== PC 15:0_20:4 ==

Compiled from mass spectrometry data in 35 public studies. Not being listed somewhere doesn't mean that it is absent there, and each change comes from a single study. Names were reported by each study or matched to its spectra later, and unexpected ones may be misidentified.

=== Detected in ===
- blood plasma (Mus musculus) | 5 studies
- blood plasma (Homo sapiens) | 4 studies
- liver (Mus musculus) | 3 studies
- left ventricle (Homo sapiens) | 2 studies
- bone marrow-derived macrophages (Mus musculus) | 2 studies
- basal ganglia (Mus musculus) | 2 studies
- cerebellum (Mus musculus) | 2 studies
- cerebral cortex (Mus musculus) | 2 studies
- hippocampus (Mus musculus) | 2 studies
- hypothalamus (Mus musculus) | 2 studies
- medulla (Mus musculus) | 2 studies
- midbrain (Mus musculus) | 2 studies
- olfactory bulb (Mus musculus) | 2 studies
- pons (Mus musculus) | 2 studies
- thalamus (Mus musculus) | 2 studies
- dried blood spots (Homo sapiens) | 1 study
- blood serum (Homo sapiens) | 1 study
- tongue (Homo sapiens) | 1 study
- superior frontal grey matter (Homo sapiens) | 1 study
- superior frontal white matter (Homo sapiens) | 1 study
- superior parietal grey matter (Homo sapiens) | 1 study
- superior parietal white matter (Homo sapiens) | 1 study
- A375 cells (Homo sapiens) | 1 study
- U2OS cells (Homo sapiens) | 1 study
- MCF-7 cells (Homo sapiens) | 1 study
- T-47D cells (Homo sapiens) | 1 study
- A549 cells (Homo sapiens) | 1 study
- MIA PaCa-2 cells (Homo sapiens) | 1 study
- Hep3B cells (Homo sapiens) | 1 study
- RCC4 cells (Homo sapiens) | 1 study
- dorsolateral prefrontal cortex (Homo sapiens) | 1 study
- HT-1080 cells (Homo sapiens) | 1 study
- heart (Mus musculus) | 1 study
- heart ventricle (Mus musculus) | 1 study
- liver tumor (Mus musculus) | 1 study
- brain (Mus musculus) | 1 study
- white adipose tissue (Myotis lucifugus) | 1 study
- blood plasma (Rattus norvegicus) | 1 study
- gastrocnemius muscle (Rattus norvegicus) | 1 study
- heart (Rattus norvegicus) | 1 study
- kidney (Rattus norvegicus) | 1 study
- liver (Rattus norvegicus) | 1 study
- brown adipose tissue (Rattus norvegicus) | 1 study

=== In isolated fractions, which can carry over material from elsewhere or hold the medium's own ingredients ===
- skeletal muscle, mitochondria (Homo sapiens) | 1 study
- endothelial cells, extracellular vesicles (Mus musculus) | 1 study
- skeletal muscle, mitochondria (Mus musculus) | 1 study
- kidney cortex, mitochondria (Rattus norvegicus) | 1 study

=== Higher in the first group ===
- vemurafenib-resistant vs parental, in human A375 melanoma cells: 3× (n=4)
- high-fat diet for 10 weeks vs chow diet, both in adult mice, in blood plasma of male C57BL/6 mice: 1.8× (n=10)
- Alport syndrome vs diabetic kidney disease, in blood plasma of adult human donors: 1.6× (n=15)
- TLR3 ligand (24 h) vs untreated, in bone marrow-derived macrophages differentiated in culture from C57BL/6J mice: 1.9× (n=4)
- TLR4 ligand (24 h) vs untreated, in bone marrow-derived macrophages differentiated in culture from C57BL/6J mice: 1.8× (n=4)
- TLR7 ligand (24 h) vs untreated, in bone marrow-derived macrophages differentiated in culture from C57BL/6J mice: 1.6× (n=4)
- TLR3 ligand (48 h) vs untreated, in bone marrow-derived macrophages differentiated in culture from C57BL/6J mice: 2.5× (n=4)
- TLR4 ligand (48 h) vs untreated, in bone marrow-derived macrophages differentiated in culture from C57BL/6J mice: 1.8× (n=4)
- giredestrant (7 days) vs DMSO, in human MCF-7 breast cancer cells: 1.7× (n=4)
- giredestrant (14 days) vs DMSO, in human MCF-7 breast cancer cells: 1.5× (n=4)
- giredestrant (1 nM, 7 days) vs DMSO, in human MCF-7 breast cancer cells: 2.1× (n=4)
- giredestrant plus palbociclib (7 days) vs DMSO, in human MCF-7 breast cancer cells: 2.4× (n=4)
- giredestrant (1 nM, 7 days) vs DMSO, in human T-47D breast cancer cells: 1.7× (n=4)
- palbociclib (200 nM, 7 days) vs DMSO, in human T-47D breast cancer cells: 1.9× (n=4)
- giredestrant plus palbociclib (7 days) vs DMSO, in human T-47D breast cancer cells: 2.6× (n=4)

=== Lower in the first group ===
- swim training (4 weeks) vs non-swimming, in blood plasma of adult male FVB/N mice: 1.7× (n=6)
- alkylglycerol diet vs standard chow, in dilated cardiomyopathy, in blood plasma of 26-week-old female mice: 2.3× (n=7)
- alkylglycerol diet vs standard chow, in non-transgenic mice, in blood plasma of 26-week-old female mice: 2.4× (n=11)
- alkylglycerol diet vs standard chow, in dilated cardiomyopathy, in blood plasma of 26-week-old male mice: 1.8× (n=8)
- diabetic kidney disease vs healthy control, in blood plasma of adult human donors: 1.6× (n=15)
- oleic acid (24 h) vs basal medium, in wild-type PNPLA3 cells, in human Hep3B cells expressing wild-type PNPLA3: 2.6× (n=12)
- oleic acid (24 h) vs basal medium, in PNPLA3(I148M) cells, in human Hep3B cells expressing PNPLA3(I148M): 2.7× (n=12)